**Psmb5 (Proteasome subunit beta type-5) in Rattus norvegicus [P28075]**

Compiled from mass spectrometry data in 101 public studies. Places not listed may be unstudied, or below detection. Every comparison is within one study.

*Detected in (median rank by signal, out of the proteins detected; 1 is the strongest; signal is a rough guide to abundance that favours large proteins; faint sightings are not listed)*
• blood	rank 31 of 1400 (1 study)
• spermatocytes	rank 140 of 4300 (1 study)
• spermatids	rank 140 of 4200 (1 study)
• Sertoli cells	rank 290 of 4400 (1 study)
• heart primordium	rank 520 of 7200 (1 study)
• primitive heart tube	rank 570 of 7100 (1 study)
• cultured neuronal cells	rank 580 of 6300 (1 study)
• C6 cells	rank 300 of 1300 (1 study)
• INS-1 832/13 cells	rank 490 of 3200 (1 study)
• left atrium	rank 750 of 5600 (1 study)
• saliva	rank 190 of 360 (1 study)
• cerebral cortex	rank 630 of 3900 (1 study)
• testis	rank 560 of 3000 (4 studies, 410 to 640)
• cortical neurons	rank 580 of 3300 (2 studies, 160 to 1000)
• right atrium	rank 780 of 5700 (1 study)
• medial amygdala	rank 710 of 4500 (1 study)
• RCS cells	rank 620 of 3400 (1 study)
• astrocytes	rank 670 of 3700 (1 study)
• left ventricle	rank 820 of 5400 (1 study)
• cardiomyocytes	rank 660 of 3500 (4 studies, 440 to 1100)
• INS-1E cells	rank 900 of 6300 (2 studies, 800 to 990)
• oligodendrocyte precursor cells	rank 680 of 3400 (1 study)
• right ventricle	rank 860 of 5300 (1 study)
• ovary	rank 600 of 2400 (1 study)
• cochlea	rank 560 of 2000 (1 study)
• prostate	rank 810 of 3900 (1 study)
• kidney tubules	rank 1000 of 5900 (1 study)
• cardiac fibroblasts	rank 730 of 2800 (1 study)
• neocortex	rank 790 of 3300 (1 study)
• skeletal muscle	rank 720 of 2600 (2 studies, 710 to 720)
• bone marrow mesenchymal stromal cells	rank 1200 of 7300 (1 study)
• hippocampus	rank 960 of 4400 (9 studies, middle half 780 to 1200)
• glomerulus	rank 1100 of 6200 (1 study)
• heart left ventricle	rank 850 of 3300 (4 studies, 600 to 1600)
• brain	rank 860 of 3200 (9 studies, middle half 810 to 960)
• PC12 cells	rank 960 of 3600 (3 studies, 640 to 990)
• heart	rank 1000 of 4000 (11 studies, middle half 810 to 1200)
• kidney	rank 1000 of 4000 (6 studies, 900 to 2800)
• nucleus accumbens	rank 1300 of 5900 (2 studies, 1100 to 1400)
• frontal cortex	rank 1300 of 5800 (2 studies, 780 to 1800)
• ependymal cells	rank 580 of 1100 (1 study)
• lung	rank 1300 of 5100 (3 studies, 1000 to 1300)
• cardiomyocyte-neuron co-culture	rank 950 of 2500 (1 study)
• spinal cord	rank 1400 of 5500 (4 studies, 690 to 2700)
• neurointermediate lobe of pituitary	rank 1800 of 7400 (2 studies, 1700 to 1900)
• trigeminal ganglion	rank 1500 of 4800 (1 study)
• lateral septum	rank 1300 of 3800 (1 study)
• liver	rank 1400 of 3500 (10 studies, middle half 1300 to 2000)
• medial prefrontal cortex	rank 1600 of 4500 (1 study)
• atrial cardiomyocytes	rank 1600 of 4400 (1 study)
• heart ventricle	rank 1100 of 2100 (1 study)
• visual cortex	rank 1100 of 1900 (1 study)
• primary hepatocytes	rank 1200 of 2200 (1 study)
• spinal dorsal horn	rank 1100 of 1700 (1 study)
• NR8383 cells	rank 2100 of 6000 (1 study)
• R28 cells	rank 1800 of 4200 (1 study)
• INS-1 cells	rank 2000 of 5000 (1 study)
• cerebellum molecular layer	rank 2600 of 5100 (1 study)
• submandibular gland	rank 2500 of 4700 (1 study)
• thymus	rank 2300 of 3800 (1 study)
• cerebellar white matter	rank 3300 of 4900 (1 study)

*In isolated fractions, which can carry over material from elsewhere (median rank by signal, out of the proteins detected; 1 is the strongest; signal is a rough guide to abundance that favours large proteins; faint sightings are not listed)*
• brain, synaptic vesicles	rank 110 of 3200 (1 study)
• neonatal ventricular myocytes, culture medium	rank 100 of 620 (1 study)
• cultured neuronal cells, culture medium	rank 230 of 2900 (1 study)
• liver, microsomes	rank 340 of 5400 (1 study)
• L6 myoblasts, membranes	rank 370 of 6200 (1 study)
• INS-1E cells, cytoplasm	rank 520 of 6800 (1 study)
• prefrontal cortex, synaptosol	rank 240 of 850 (1 study)
• frontal cortex, synaptosomes	rank 970 of 6700 (1 study)
• hippocampus, synaptoneurosomes	rank 960 of 3800 (1 study)
• INS-1E cells, membranes	rank 2700 of 9300 (1 study)

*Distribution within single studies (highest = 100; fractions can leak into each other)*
• testis 100, brain 69, skeletal muscle 58, kidney 46, down to spleen 8
• testis 100, skeletal muscle 56, kidney 52, lung 25
• testis 100, brain 70, kidney 58, liver 34
• fractions of INS-1E cells: cytoplasm 100, whole 43, membranes 9, nucleus 3

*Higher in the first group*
• angiotumoroid (tumor cells plus microvascular fragments) vs tumor cell spheroid, in angiotumoroids of primary rat breast tumor cells co-cultured with adipose-derived microvascular fragments in low-attachment culture vs spheroids of primary rat breast tumor cells grown in low-attachment culture: 1.7x (n=4)
• high-dose disulfiram vs control diet, in liver of adult male Sprague-Dawley rats fed a standard diet: 1.5x (n=8)

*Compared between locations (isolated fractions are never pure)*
• synaptic vesicle fraction vs synaptosome fraction, in Rattus norvegicus brain: 5.8x lower (n=3)
• brain vs liver, in Rattus norvegicus: 2.1x higher (n=3)
• cytoplasm vs total lysate, in Rattus norvegicus INS-1E cells: 1.7x higher (n=3)
• membrane fraction vs total lysate, in Rattus norvegicus INS-1E cells: 5.8x lower (n=3)
• nucleus vs total lysate, in Rattus norvegicus INS-1E cells: 16x lower (n=3)
• kidney vs liver, in Rattus norvegicus: 1.6x higher (n=3)
• liver vs brain, in Rattus norvegicus: 2.9x lower (n=8, technical repeats)
• lung vs kidney, in Rattus norvegicus: 2.2x lower (n=4)
• skeletal muscle vs liver, both fresh frozen, in Rattus norvegicus: 4x higher (n=4)
• skeletal muscle vs heart, in Rattus norvegicus: 2.1x higher (n=8, technical repeats)
• testis vs liver, both fresh frozen, in Rattus norvegicus: 13x higher (n=4)
• testis vs kidney, in Rattus norvegicus: 2x higher (n=4)
• testis vs liver, in Rattus norvegicus: 2.8x higher (n=3)